## Mitochondria-associated membrane proteome of differentiated classical-subtype human glioblastoma cells (1 to 440 of 7485)

Mitochondria-associated membranes (MAMs) are regions of the endoplasmic reticulum that sit in close contact with mitochondria and handle calcium and lipid exchange between the two organelles. They were isolated from differentiated cells grown from patient-derived glioblastoma lines of the classical transcriptional subtype. The classical subtype is one of several molecular groupings of glioblastoma, alongside proneural and mesenchymal.

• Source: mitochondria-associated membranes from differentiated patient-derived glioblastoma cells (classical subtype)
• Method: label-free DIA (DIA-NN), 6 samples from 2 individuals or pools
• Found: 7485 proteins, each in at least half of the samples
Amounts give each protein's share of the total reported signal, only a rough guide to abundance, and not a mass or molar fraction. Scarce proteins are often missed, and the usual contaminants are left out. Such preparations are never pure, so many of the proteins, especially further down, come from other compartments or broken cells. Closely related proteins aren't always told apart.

Rank	Gene name	Description	Share (%)	Seen in
1	H2BC12/H2BC5/H2BC4/…	Histone H2B type 1-K	5.4	6/6
2	ACTB	Actin, cytoplasmic 1	5.1	6/6
3	H3C1/H3C15	Histone H3.1	4.6	6/6
4	H4C1	Histone H4	4	6/6
5	H2AC20/H2AC18	Histone H2A type 2-C	3.8	6/6
6	VIM	Vimentin	1.8	6/6
7	ACTA2	Actin, aortic smooth muscle	0.92	6/6
8	SLC25A5	ADP/ATP translocase 2	0.91	6/6
9	ANXA2	Annexin A2	0.9	6/6
10	LMNA	Prelamin-A/C	0.84	6/6
11	EEF1A1	Elongation factor 1-alpha 1	0.78	6/6
12	H1-4	Histone H1.4	0.72	6/6
13	HSPA5	Endoplasmic reticulum chaperone BiP	0.71	6/6
14	ATP5F1B	ATP synthase F(1) complex subunit beta, mitochondrial	0.68	6/6
15	CANX	Calnexin	0.64	6/6
16	ATP5F1A	ATP synthase F(1) complex subunit alpha, mitochondrial	0.59	6/6
17	H2AC4/H2AC25	Histone H2A type 1-B/E	0.57	6/6
18	HLA-A	HLA class I histocompatibility antigen, A alpha chain	0.56	6/6
19	CD44	CD44 antigen	0.56	6/6
20	H3-7	Histone H3-7	0.53	6/6
21	HSPD1	60 kDa heat shock protein, mitochondrial	0.49	6/6
22	P4HB	Protein disulfide-isomerase	0.49	6/6
23	RPS27A	Ubiquitin-ribosomal protein eS31 fusion protein	0.46	6/6
24	HSP90B1	Endoplasmin	0.44	6/6
25	PDIA3	Protein disulfide-isomerase A3	0.44	6/6
26	VDAC1	Non-selective voltage-gated ion channel VDAC1	0.43	6/6
27	H1-5	Histone H1.5	0.42	6/6
28	SERPINH1	Serpin H1	0.4	6/6
29	GAPDH	Glyceraldehyde-3-phosphate dehydrogenase	0.38	6/6
30	VDAC2	Non-selective voltage-gated ion channel VDAC2	0.36	6/6
31	CKAP4	Cytoskeleton-associated protein 4	0.34	6/6
32	H2BC20P/H2BC19P	Putative histone H2B type 2-C	0.34	6/6
33	RPS6	Small ribosomal subunit protein eS6	0.32	6/6
34	ATP1A1	Sodium/potassium-transporting ATPase subunit alpha-1	0.32	6/6
35	PHB2	Prohibitin-2	0.32	6/6
36	HNRNPA2B1	Heterogeneous nuclear ribonucleoproteins A2/B1	0.32	6/6
37	MYH9	Myosin-9	0.31	6/6
38	SLC25A3	Solute carrier family 25 member 3	0.31	6/6
39	ITGB1	Integrin beta-1	0.3	6/6
40	HSPA9	Stress-70 protein, mitochondrial	0.29	6/6
41	SLC25A6	ADP/ATP translocase 3	0.28	6/6
42	PPIB	Peptidyl-prolyl cis-trans isomerase B	0.28	6/6
43	GANAB	Neutral alpha-glucosidase AB	0.28	6/6
44	P4HA2	Prolyl 4-hydroxylase subunit alpha-2	0.27	6/6
45	CAV1	Caveolin-1	0.27	6/6
46	EEF1G	Elongation factor 1-gamma	0.26	6/6
47	CALR	Calreticulin	0.26	6/6
48	MDH2	Malate dehydrogenase, mitochondrial	0.26	6/6
49	H1-2	Histone H1.2	0.25	6/6
50	LRRC59	Leucine-rich repeat-containing protein 59	0.24	6/6
51	AHNAK	Neuroblast differentiation-associated protein AHNAK	0.24	6/6
52	MSN	Moesin	0.23	6/6
53	HNRNPA1	Heterogeneous nuclear ribonucleoprotein A1	0.22	6/6
54	RRBP1	Ribosome-binding protein 1	0.22	6/6
55	PDIA4	Protein disulfide-isomerase A4	0.21	6/6
56	HYOU1	Hypoxia up-regulated protein 1	0.21	6/6
57	MACROH2A1	Core histone macro-H2A.1	0.21	6/6
58	FLNA	Filamin-A	0.2	6/6
59	CS	Citrate synthase, mitochondrial	0.2	6/6
60	GNAI2	Guanine nucleotide-binding protein G(i) subunit alpha-2	0.19	6/6
61	RPN1	Dolichyl-diphosphooligosaccharide--protein glycosyltransferase subunit 1	0.19	6/6
62	PHB1	Prohibitin 1	0.19	6/6
63	AP2A1	AP-2 complex subunit alpha-1	0.18	6/6
64	ITGA3	Integrin alpha-3	0.18	6/6
65	TUBA1B	Tubulin alpha-1B chain	0.18	6/6
66	ACTN4	Alpha-actinin-4	0.18	6/6
67	PDIA6	Protein disulfide-isomerase A6	0.17	6/6
68	PI4K2A	Phosphatidylinositol 4-kinase type 2-alpha	0.17	6/6
69	CAVIN1	Caveolae-associated protein 1	0.17	6/6
70	HSPA8	Heat shock cognate 71 kDa protein	0.17	6/6
71	HNRNPC	Heterogeneous nuclear ribonucleoproteins C1/C2	0.16	6/6
72	EZR	Ezrin	0.16	6/6
73	GLUD1	Glutamate dehydrogenase 1, mitochondrial	0.16	6/6
74	TUBB	Tubulin beta chain	0.16	6/6
75	RPL4	Large ribosomal subunit protein uL4	0.16	6/6
76	SLC3A2	Amino acid transporter heavy chain SLC3A2	0.16	6/6
77	HLA-C	HLA class I histocompatibility antigen, C alpha chain	0.16	6/6
78	PRKCSH	Glucosidase 2 subunit beta	0.16	6/6
79	NONO	Non-POU domain-containing octamer-binding protein	0.15	6/6
80	ALDH18A1	Delta-1-pyrroline-5-carboxylate synthase	0.15	6/6
81	ALCAM	CD166 antigen	0.15	6/6
82	CD59	CD59 glycoprotein	0.14	6/6
83	LMNB1	Lamin-B1	0.14	6/6
84	GNB2	Guanine nucleotide-binding protein G(I)/G(S)/G(T) subunit beta-2	0.14	6/6
85	SSR1	Translocon-associated protein subunit alpha	0.14	6/6
86	ATP5PO	ATP synthase peripheral stalk subunit OSCP, mitochondrial	0.14	6/6
87	HSD17B10	3-hydroxyacyl-CoA dehydrogenase type-2	0.14	6/6
88	DDOST	Dolichyl-diphosphooligosaccharide--protein glycosyltransferase 48 kDa subunit	0.14	6/6
89	ANXA1	Annexin A1	0.13	6/6
90	H2AZ1/H2AZ2	Histone H2A.Z	0.13	6/6
91	APMAP	Adipocyte plasma membrane-associated protein	0.13	6/6
92	SURF4	Surfeit locus protein 4	0.13	6/6
93	CALU	Calumenin	0.13	6/6
94	IMMT	MICOS complex subunit MIC60	0.13	6/6
95	CLTC	Clathrin heavy chain 1	0.12	6/6
96	ATP5PB	ATP synthase peripheral stalk subunit b, mitochondrial	0.12	6/6
97	ESYT1	Extended synaptotagmin-1	0.12	6/6
98	BCAP31	B-cell receptor-associated protein 31	0.12	6/6
99	HK1	Hexokinase-1	0.12	6/6
100	PTBP1	Polypyrimidine tract-binding protein 1	0.12	6/6
101	ACTN1	Alpha-actinin-1	0.11	6/6
102	HNRNPU	Heterogeneous nuclear ribonucleoprotein U	0.11	6/6
103	CTNNA1	Catenin alpha-1	0.11	6/6
104	ATP5F1C	ATP synthase F(1) complex subunit gamma, mitochondrial	0.11	6/6
105	L1CAM	Neural cell adhesion molecule L1	0.11	6/6
106	HNRNPD	Heterogeneous nuclear ribonucleoprotein D0	0.11	6/6
107	VAPA	Vesicle-associated membrane protein-associated protein A	0.11	6/6
108	CYB5R3	NADH-cytochrome b5 reductase 3	0.11	6/6
109	STOML2	Stomatin-like protein 2, mitochondrial	0.1	6/6
110	SEC22B	Vesicle-trafficking protein SEC22b	0.1	6/6
111	HNRNPK	Heterogeneous nuclear ribonucleoprotein K	0.1	6/6
112	HSD17B4	Peroxisomal multifunctional enzyme type 2	0.1	6/6
113	RTN4	Reticulon-4	0.1	6/6
114	HADHA	Trifunctional enzyme subunit alpha, mitochondrial	0.1	6/6
115	WDR90	WD repeat-containing protein 90	0.1	6/6
116	VDAC3	Non-selective voltage-gated ion channel VDAC3	0.1	6/6
117	ACTG1	Actin, cytoplasmic 2	0.1	6/6
118	SFPQ	Splicing factor, proline- and glutamine-rich	0.1	6/6
119	BSG	Basigin	0.1	6/6
120	NNT	NAD(P) transhydrogenase, mitochondrial	0.1	6/6
121	TMEM109	Voltage-gated monoatomic cation channel TMEM109	0.1	6/6
122	TUFM	Elongation factor Tu, mitochondrial	0.1	6/6
123	RPL10A	Large ribosomal subunit protein uL1	0.1	6/6
124	CALD1	Caldesmon	0.099	6/6
125	PLP2	Proteolipid protein 2	0.098	6/6
126	CTNND1	Catenin delta-1	0.095	6/6
127	ANXA5	Annexin A5	0.094	6/6
128	RPL3	Large ribosomal subunit protein uL3	0.093	6/6
129	SHMT2	Serine hydroxymethyltransferase, mitochondrial	0.093	6/6
130	RPL6	Large ribosomal subunit protein eL6	0.092	6/6
131	LRPPRC	Leucine-rich PPR motif-containing protein, mitochondrial	0.092	6/6
132	LDHA	L-lactate dehydrogenase A chain	0.091	6/6
133	MTCH2	Mitochondrial carrier homolog 2	0.091	6/6
134	CHCHD3	MICOS complex subunit MIC19	0.091	6/6
135	STT3A	Dolichyl-diphosphooligosaccharide--protein glycosyltransferase subunit STT3A	0.09	6/6
136	HSPA6	Heat shock 70 kDa protein 6	0.09	6/6
137	ACADVL	Very long-chain specific acyl-CoA dehydrogenase, mitochondrial	0.09	6/6
138	TXNDC5	Thioredoxin domain-containing protein 5	0.09	6/6
139	GLS	Glutaminase kidney isoform, mitochondrial	0.089	6/6
140	RPL7A	Large ribosomal subunit protein eL8	0.089	6/6
141	SSBP1	Single-stranded DNA-binding protein, mitochondrial	0.088	6/6
142	RCN1	Reticulocalbin-1	0.087	6/6
143	RPL7	Large ribosomal subunit protein uL30	0.087	6/6
144	LMNB2	Lamin-B2	0.086	6/6
145	PRKDC	DNA-dependent protein kinase catalytic subunit	0.085	6/6
146	MATR3	Matrin-3	0.085	6/6
147	MYO1C	Unconventional myosin-Ic	0.084	6/6
148	CD70	CD70 antigen	0.084	6/6
149	MYOF	Myoferlin	0.083	6/6
150	COL1A1	Collagen alpha-1(I) chain	0.083	6/6
151	SLC2A1	Solute carrier family 2, facilitated glucose transporter member 1	0.083	6/6
152	MAP1B	Microtubule-associated protein 1B	0.083	6/6
153	NPM1	Nucleophosmin	0.083	6/6
154	ECHS1	Enoyl-CoA hydratase, mitochondrial	0.083	6/6
155	RPL13	Large ribosomal subunit protein eL13	0.082	6/6
156	EEF1D	Elongation factor 1-delta	0.082	6/6
157	HLA-B	HLA class I histocompatibility antigen, B alpha chain	0.082	6/6
158	MYL6	Myosin light polypeptide 6	0.082	6/6
159	RPL12	Large ribosomal subunit protein uL11	0.082	6/6
160	RAB15	Ras-related protein Rab-15	0.081	6/6
161	RPN2	Dolichyl-diphosphooligosaccharide--protein glycosyltransferase subunit 2	0.081	6/6
162	RPL14	Large ribosomal subunit protein eL14	0.081	6/6
163	RPL8	Large ribosomal subunit protein uL2	0.081	6/6
164	HADHB	Trifunctional enzyme subunit beta, mitochondrial	0.08	6/6
165	RPL27A	Large ribosomal subunit protein uL15	0.08	6/6
166	SYPL1	Synaptophysin-like protein 1	0.08	6/6
167	SFXN1	Sideroflexin-1	0.077	6/6
168	SYNCRIP	Heterogeneous nuclear ribonucleoprotein Q	0.077	6/6
169	HNRNPL	Heterogeneous nuclear ribonucleoprotein L	0.077	6/6
170	ALDOA	Fructose-bisphosphate aldolase A	0.076	6/6
171	CTSD	Cathepsin D	0.075	6/6
172	SPTBN1	Spectrin beta chain, non-erythrocytic 1	0.075	6/6
173	SND1	Staphylococcal nuclease domain-containing protein 1	0.075	6/6
174	EPHX1	Epoxide hydrolase 1	0.075	6/6
175	CTNNB1	Catenin beta-1	0.074	6/6
176	YWHAE	14-3-3 protein epsilon	0.073	6/6
177	SPTAN1	Spectrin alpha chain, non-erythrocytic 1	0.073	6/6
178	CCT6A	T-complex protein 1 subunit zeta	0.073	6/6
179	HNRNPH1	Heterogeneous nuclear ribonucleoprotein H	0.073	6/6
180	RPL27	Large ribosomal subunit protein eL27	0.073	6/6
181	RPL24	Large ribosomal subunit protein eL24	0.072	6/6
182	FAF2	FAS-associated factor 2	0.072	6/6
183	GNB1	Guanine nucleotide-binding protein G(I)/G(S)/G(T) subunit beta-1	0.072	6/6
184	RPLP0	Large ribosomal subunit protein uL10	0.072	6/6
185	RAC1	Ras-related C3 botulinum toxin substrate 1	0.071	6/6
186	HSP90AB1	Heat shock protein HSP 90-beta	0.071	6/6
187	HNRNPM	Heterogeneous nuclear ribonucleoprotein M	0.071	6/6
188	RPL18	Large ribosomal subunit protein eL18	0.071	6/6
189	HNRNPR	Heterogeneous nuclear ribonucleoprotein R	0.071	6/6
190	ILF3	Interleukin enhancer-binding factor 3	0.071	6/6
191	CD9	CD9 antigen	0.071	6/6
192	RBMX	RNA-binding motif protein, X chromosome	0.07	6/6
193	PRAF2	PRA1 family protein 2	0.07	6/6
194	RPL35	Large ribosomal subunit protein uL29	0.069	6/6
195	KPNB1	Importin subunit beta-1	0.069	6/6
196	ANXA6	Annexin A6	0.069	6/6
197	GOT2	Aspartate aminotransferase, mitochondrial	0.069	6/6
198	SLC16A1	Monocarboxylate transporter 1	0.069	6/6
199	XRCC6	X-ray repair cross-complementing protein 6	0.069	6/6
200	OAT	Ornithine aminotransferase, mitochondrial	0.069	6/6
201	PRDX3	Thioredoxin-dependent peroxide reductase, mitochondrial	0.068	6/6
202	PGRMC1	Membrane-associated progesterone receptor component 1	0.068	6/6
203	SSR4	Translocon-associated protein subunit delta	0.067	6/6
204	RPL15	Large ribosomal subunit protein eL15	0.067	6/6
205	COL5A1	Collagen alpha-1(V) chain	0.067	5/6
206	KTN1	Kinectin	0.067	6/6
207	SRPRA	Signal recognition particle receptor subunit alpha	0.066	6/6
208	S100A10	Protein S100-A10	0.065	6/6
209	RAP1B	Ras-related protein Rap-1b	0.065	6/6
210	PRDX4	Peroxiredoxin-4	0.065	6/6
211	MYH14	Myosin-14	0.065	6/6
212	ATP2A2	Sarcoplasmic/endoplasmic reticulum calcium ATPase 2	0.065	6/6
213	RPL23	Large ribosomal subunit protein uL14	0.064	6/6
214	TFRC	Transferrin receptor protein 1	0.064	6/6
215	ERP29	Endoplasmic reticulum resident protein 29	0.064	6/6
216	PARP1	Poly [ADP-ribose] polymerase 1	0.064	6/6
217	CD151	CD151 antigen	0.064	6/6
218	ATP1B3	Sodium/potassium-transporting ATPase subunit beta-3	0.063	6/6
219	TOP1	DNA topoisomerase 1	0.063	6/6
220	SQOR	Sulfide:quinone oxidoreductase, mitochondrial	0.063	6/6
221	CORO1C	Coronin-1C	0.063	6/6
222	TPM4	Tropomyosin alpha-4 chain	0.062	6/6
223	H1-3	Histone H1.3	0.062	6/6
224	RCC1	Regulator of chromosome condensation	0.062	6/6
225	COX4I1	Cytochrome c oxidase subunit 4 isoform 1, mitochondrial	0.062	6/6
226	COL6A3	Collagen alpha-3(VI) chain	0.062	5/6
227	DDX3X	ATP-dependent RNA helicase DDX3X	0.061	6/6
228	LMAN2	Vesicular integral-membrane protein VIP36	0.061	6/6
229	VAPB	Vesicle-associated membrane protein-associated protein B/C	0.06	6/6
230	DHX9	ATP-dependent RNA helicase A	0.06	6/6
231	ASPH	Aspartyl/asparaginyl beta-hydroxylase	0.06	6/6
232	SEC61A1	Protein transport protein Sec61 subunit alpha isoform 1	0.06	6/6
233	AIFM1	Apoptosis-inducing factor 1, mitochondrial	0.06	6/6
234	SSR3	Translocon-associated protein subunit gamma	0.059	6/6
235	DLD	Dihydrolipoyl dehydrogenase, mitochondrial	0.059	6/6
236	PLS3	Plastin-3	0.059	6/6
237	ITGAV	Integrin alpha-V	0.059	6/6
238	ILF2	Interleukin enhancer-binding factor 2	0.059	6/6
239	RAB11B	Ras-related protein Rab-11B	0.058	6/6
240	LIMA1	LIM domain and actin-binding protein 1	0.058	6/6
241	CYC1	Cytochrome c1, heme protein, mitochondrial	0.058	6/6
242	HNRNPAB	Heterogeneous nuclear ribonucleoprotein A/B	0.058	6/6
243	LMAN1	Protein ERGIC-53	0.058	6/6
244	CNP	2',3'-cyclic-nucleotide 3'-phosphodiesterase	0.058	6/6
245	CD81	CD81 antigen	0.057	6/6
246	GLG1	Golgi apparatus protein 1	0.057	6/6
247	LAMP2	Lysosome-associated membrane glycoprotein 2	0.057	6/6
248	FKBP10	Peptidyl-prolyl cis-trans isomerase FKBP10	0.057	6/6
249	COLGALT1	Procollagen galactosyltransferase 1	0.057	6/6
250	UGT1A8	UDP-glucuronosyltransferase 1A8	0.057	6/6
251	HMGB1	High mobility group protein B1	0.057	6/6
252	EBP	3-beta-hydroxysteroid-Delta(8),Delta(7)-isomerase	0.057	6/6
253	ACO2	Aconitate hydratase, mitochondrial	0.057	6/6
254	SEPTIN2	Septin-2	0.056	6/6
255	FH	Fumarate hydratase, mitochondrial	0.056	6/6
256	TOMM40	Mitochondrial import receptor subunit TOM40 homolog	0.056	6/6
257	RPL9	Large ribosomal subunit protein uL6	0.056	6/6
258	RPL13A	Large ribosomal subunit protein uL13	0.056	6/6
259	CFL1	Cofilin-1	0.056	6/6
260	PLOD3	Multifunctional procollagen lysine hydroxylase and glycosyltransferase LH3	0.056	6/6
261	RPL29	Large ribosomal subunit protein eL29	0.056	6/6
262	AP2B1	AP-2 complex subunit beta	0.055	6/6
263	DDX5	Probable ATP-dependent RNA helicase DDX5	0.055	6/6
264	CD47	Leukocyte surface antigen CD47	0.055	6/6
265	RPL17	Large ribosomal subunit protein uL22	0.054	6/6
266	ATAD3A	ATPase family AAA domain-containing protein 3A	0.054	6/6
267	HSD17B12	Very-long-chain 3-oxoacyl-CoA reductase	0.054	6/6
268	RPL11	Large ribosomal subunit protein uL5	0.054	6/6
269	TMEM43	Transmembrane protein 43	0.053	6/6
270	CTNNA2	Catenin alpha-2	0.053	6/6
271	RAB10	Ras-related protein Rab-10	0.053	6/6
272	DHCR24	Delta(24)-sterol reductase	0.053	6/6
273	PPIA	Peptidyl-prolyl cis-trans isomerase A	0.053	6/6
274	PKM	Pyruvate kinase PKM	0.052	6/6
275	ACAT1	Acetyl-CoA acetyltransferase, mitochondrial	0.052	6/6
276	ATP1B1	Sodium/potassium-transporting ATPase subunit beta-1	0.052	6/6
277	NCL	Nucleolin	0.052	6/6
278	PCYOX1	Prenylcysteine oxidase 1	0.051	6/6
279	NSUN4	5-cytosine rRNA methyltransferase NSUN4	0.051	6/6
280	RPL19	Large ribosomal subunit protein eL19	0.051	6/6
281	SEPTIN9	Septin-9	0.051	6/6
282	H2AC21	Histone H2A type 2-B	0.051	6/6
283	PRDX1	Peroxiredoxin-1	0.051	6/6
284	DHCR7	7-dehydrocholesterol reductase	0.05	6/6
285	SLC25A24	Mitochondrial adenyl nucleotide antiporter SLC25A24	0.05	6/6
286	GSTK1	Glutathione S-transferase kappa 1	0.05	6/6
287	SEC61B	Protein transport protein Sec61 subunit beta	0.05	6/6
288	SLC25A13	Electrogenic aspartate/glutamate antiporter SLC25A13, mitochondrial	0.05	6/6
289	IKBIP	Inhibitor of nuclear factor kappa-B kinase-interacting protein	0.05	6/6
290	SDHA	Succinate dehydrogenase [ubiquinone] flavoprotein subunit, mitochondrial	0.049	6/6
291	ARL6IP5	PRA1 family protein 3	0.049	6/6
292	IQGAP1	Ras GTPase-activating-like protein IQGAP1	0.049	6/6
293	FUS	RNA-binding protein FUS	0.049	6/6
294	TMED9	Transmembrane emp24 domain-containing protein 9	0.049	6/6
295	RPL10	Large ribosomal subunit protein uL16	0.049	6/6
296	EMD	Emerin	0.049	6/6
297	UQCRC1	Cytochrome b-c1 complex subunit 1, mitochondrial	0.048	6/6
298	HNRNPA3	Heterogeneous nuclear ribonucleoprotein A3	0.048	6/6
299	POR	NADPH--cytochrome P450 reductase	0.048	6/6
300	P4HA1	Prolyl 4-hydroxylase subunit alpha-1	0.048	6/6
301	SEPTIN11	Septin-11	0.048	6/6
302	DECR1	2,4-dienoyl-CoA reductase [(3E)-enoyl-CoA-producing], mitochondrial	0.048	6/6
303	RAN	GTP-binding nuclear protein Ran	0.048	6/6
304	RER1	Protein RER1	0.047	6/6
305	GNAS	Guanine nucleotide-binding protein G(s) subunit alpha isoforms short	0.047	6/6
306	PGRMC2	Membrane-associated progesterone receptor component 2	0.047	6/6
307	TOMM70	Mitochondrial import receptor subunit TOM70	0.047	6/6
308	RPL23A	Large ribosomal subunit protein uL23	0.047	6/6
309	ATP5PD	ATP synthase peripheral stalk subunit d, mitochondrial	0.047	6/6
310	ETFA	Electron transfer flavoprotein subunit alpha, mitochondrial	0.047	6/6
311	EPB41L2	Band 4.1-like protein 2	0.046	6/6
312	ENO1	Alpha-enolase	0.046	6/6
313	CDH2	Cadherin-2	0.046	6/6
314	RPL38	Large ribosomal subunit protein eL38	0.046	6/6
315	RPL34	Large ribosomal subunit protein eL34	0.046	6/6
316	ERLIN2	Erlin-2	0.046	6/6
317	HNRNPDL	Heterogeneous nuclear ribonucleoprotein D-like	0.046	6/6
318	HP1BP3	Heterochromatin protein 1-binding protein 3	0.046	6/6
319	GPX8	Probable glutathione peroxidase 8	0.046	6/6
320	HSPE1	10 kDa heat shock protein, mitochondrial	0.045	6/6
321	HM13	Signal peptide peptidase	0.045	6/6
322	MARCKS	Myristoylated alanine-rich C-kinase substrate	0.045	6/6
323	VCP	Transitional endoplasmic reticulum ATPase	0.045	6/6
324	RPLP2	Large ribosomal subunit protein P2	0.045	6/6
325	CUL5	Cullin-5	0.045	6/6
326	CDH11	Cadherin-11	0.044	5/6
327	PLOD1	Procollagen-lysine,2-oxoglutarate 5-dioxygenase 1	0.044	6/6
328	FLOT1	Flotillin-1	0.044	6/6
329	RALA	Ras-related protein Ral-A	0.044	6/6
330	CYCS	Cytochrome c	0.044	6/6
331	SCP2	Sterol carrier protein 2	0.044	6/6
332	RAB14	Ras-related protein Rab-14	0.044	6/6
333	EEF2	Elongation factor 2	0.044	6/6
334	RPL18A	Large ribosomal subunit protein eL20	0.043	6/6
335	COL12A1	Collagen alpha-1(XII) chain	0.043	6/6
336	TOR1AIP1	Torsin-1A-interacting protein 1	0.043	6/6
337	ATL3	Atlastin-3	0.043	6/6
338	TMPO	Lamina-associated polypeptide 2, isoform alpha	0.043	6/6
339	SEPTIN7	Septin-7	0.043	6/6
340	CCDC47	PAT complex subunit CCDC47	0.043	6/6
341	RPS20	Small ribosomal subunit protein uS10	0.043	6/6
342	ACSL4	Long-chain-fatty-acid--CoA ligase 4	0.042	6/6
343	TMED7	Transmembrane emp24 domain-containing protein 7	0.042	6/6
344	TMX1	Thioredoxin-related transmembrane protein 1	0.042	6/6
345	XRCC5	X-ray repair cross-complementing protein 5	0.042	6/6
346	ABCD3	ATP-binding cassette sub-family D member 3	0.042	6/6
347	LAMP1	Lysosome-associated membrane glycoprotein 1	0.042	6/6
348	TM9SF3	Transmembrane 9 superfamily member 3	0.042	6/6
349	RAB2A	Ras-related protein Rab-2A	0.042	6/6
350	ATP2B4	Plasma membrane calcium-transporting ATPase 4	0.041	6/6
351	EEF1B2	Elongation factor 1-beta	0.041	6/6
352	SOD2	Superoxide dismutase [Mn], mitochondrial	0.041	6/6
353	ERBIN	Erbin	0.041	6/6
354	SLC1A5	Neutral amino acid transporter B(0)	0.041	6/6
355	SCCPDH	Saccharopine dehydrogenase-like oxidoreductase	0.041	6/6
356	EIF4A1	Eukaryotic initiation factor 4A-I	0.041	6/6
357	RPL35A	Large ribosomal subunit protein eL33	0.041	6/6
358	CLPTM1	Putative lipid scramblase CLPTM1	0.041	6/6
359	FAM3C	Protein FAM3C	0.041	6/6
360	TMX3	Protein disulfide-isomerase TMX3	0.041	6/6
361	RAB7A	Ras-related protein Rab-7a	0.041	6/6
362	UQCRC2	Cytochrome b-c1 complex subunit 2, mitochondrial	0.04	6/6
363	OGDH	2-oxoglutarate dehydrogenase complex component E1	0.04	6/6
364	THBS1	Thrombospondin-1	0.04	6/6
365	MCAM	Cell surface glycoprotein MUC18	0.04	6/6
366	FLNB	Filamin-B	0.04	6/6
367	NOMO2	BOS complex subunit NOMO2	0.04	6/6
368	YWHAQ	14-3-3 protein theta	0.04	6/6
369	ECH1	Delta(3,5)-Delta(2,4)-dienoyl-CoA isomerase, mitochondrial	0.039	6/6
370	SLC25A11	Mitochondrial 2-oxoglutarate/malate carrier protein	0.039	6/6
371	RAB1B	Ras-related protein Rab-1B	0.039	6/6
372	AP2M1	AP-2 complex subunit mu	0.039	6/6
373	FN1	Fibronectin	0.039	6/6
374	MYL12B/MYL12A	Myosin regulatory light chain 12B	0.039	6/6
375	LONP1	Lon protease homolog, mitochondrial	0.039	6/6
376	RAD21	Double-strand-break repair protein rad21 homolog	0.039	6/6
377	SLC25A4	ADP/ATP translocase 1	0.039	6/6
378	RAB5C	Ras-related protein Rab-5C	0.039	6/6
379	FLOT2	Flotillin-2	0.039	6/6
380	LMF2	Lipase maturation factor 2	0.039	6/6
381	P3H1	Prolyl 3-hydroxylase 1	0.039	6/6
382	MBOAT7	Membrane-bound acylglycerophosphatidylinositol O-acyltransferase MBOAT7	0.039	6/6
383	CAPZB	F-actin-capping protein subunit beta	0.039	6/6
384	FBL	rRNA 2'-O-methyltransferase fibrillarin	0.038	6/6
385	ARL6IP1	ADP-ribosylation factor-like protein 6-interacting protein 1	0.038	6/6
386	STX2	Syntaxin-2	0.038	6/6
387	SRPRB	Signal recognition particle receptor subunit beta	0.038	6/6
388	SFXN3	Sideroflexin-3	0.038	6/6
389	AGPS	Alkyldihydroxyacetonephosphate synthase, peroxisomal	0.038	6/6
390	SEC23A	Protein transport protein Sec23A	0.038	6/6
391	ARL8B	ADP-ribosylation factor-like protein 8B	0.038	6/6
392	ZMPSTE24	CAAX prenyl protease 1 homolog	0.038	6/6
393	UFL1	E3 UFM1-protein ligase 1	0.038	6/6
394	EPHA2	Ephrin type-A receptor 2	0.038	6/6
395	SUN2	SUN domain-containing protein 2	0.038	6/6
396	SSRP1	FACT complex subunit SSRP1	0.038	6/6
397	RPS9	Small ribosomal subunit protein uS4	0.038	6/6
398	DLST	Dihydrolipoyllysine-residue succinyltransferase component of 2-oxoglutarate dehydrogenase complex, mitochondrial	0.037	6/6
399	TBL2	Transducin beta-like protein 2	0.037	6/6
400	CPT1A	Carnitine O-palmitoyltransferase 1, liver isoform	0.037	6/6
401	NT5E	5'-nucleotidase	0.037	6/6
402	LYN	Tyrosine-protein kinase Lyn	0.037	6/6
403	COL11A1	Collagen alpha-1(XI) chain	0.037	6/6
404	ELAVL1	ELAV-like protein 1	0.037	6/6
405	MOXD1	DBH-like monooxygenase protein 1	0.037	6/6
406	RPS4X	Small ribosomal subunit protein eS4, X isoform	0.037	6/6
407	SCAMP2	Secretory carrier-associated membrane protein 2	0.036	6/6
408	TIMM50	Mitochondrial import inner membrane translocase subunit TIM50	0.036	6/6
409	RPS3	Small ribosomal subunit protein uS3	0.036	6/6
410	TSFM	Elongation factor Ts, mitochondrial	0.036	6/6
411	RPLP1	Large ribosomal subunit protein P1	0.036	6/6
412	SEC63	Translocation protein SEC63 homolog	0.036	6/6
413	RECQL	ATP-dependent DNA helicase Q1	0.036	6/6
414	PLEC	Plectin	0.036	6/6
415	RPL21	Large ribosomal subunit protein eL21	0.035	6/6
416	KHSRP	Far upstream element-binding protein 2	0.035	6/6
417	TAPBP	Tapasin	0.035	6/6
418	MYO1B	Unconventional myosin-Ib	0.035	6/6
419	RPS3A	Small ribosomal subunit protein eS1	0.035	6/6
420	DBN1	Drebrin	0.035	6/6
421	TMED10	Transmembrane emp24 domain-containing protein 10	0.035	6/6
422	TM9SF2	Transmembrane 9 superfamily member 2	0.035	6/6
423	GNAI3	Guanine nucleotide-binding protein G(i) subunit alpha-3	0.035	6/6
424	GLIPR2	Golgi-associated plant pathogenesis-related protein 1	0.035	6/6
425	TOP2A	DNA topoisomerase 2-alpha	0.035	6/6
426	ANPEP	Aminopeptidase N	0.035	4/6
427	CHP1	Calcineurin B homologous protein 1	0.035	6/6
428	ATP5F1D	ATP synthase F(1) complex subunit delta, mitochondrial	0.035	6/6
429	RPL28	Large ribosomal subunit protein eL28	0.035	6/6
430	GTF2I	General transcription factor II-I	0.035	6/6
431	TNC	Tenascin	0.034	6/6
432	ALYREF	THO complex subunit 4	0.034	6/6
433	CAT	Catalase	0.034	6/6
434	REEP5	Receptor expression-enhancing protein 5	0.034	6/6
435	DDX17	Probable ATP-dependent RNA helicase DDX17	0.034	6/6
436	AGRN	Agrin	0.034	6/6
437	CRTAP	Cartilage-associated protein	0.034	6/6
438	DOCK1	Dedicator of cytokinesis protein 1	0.033	6/6
439	TM9SF4	Transmembrane 9 superfamily member 4	0.033	6/6
440	LETM1	Mitochondrial proton/calcium exchanger protein	0.033	6/6

ER-resident chaperones and folding enzymes, including BiP, calnexin, calreticulin, endoplasmin and protein disulfide-isomerases, rank high alongside mitochondrial membrane proteins such as VDAC1, VDAC2, ADP/ATP translocases and ATP synthase subunits. This mix is what an ER–mitochondria contact fraction is expected to contain. Core histones lead the list, which points to nuclear carryover in a crude membrane preparation, and the six replicates are repeats from only two patient-derived lines.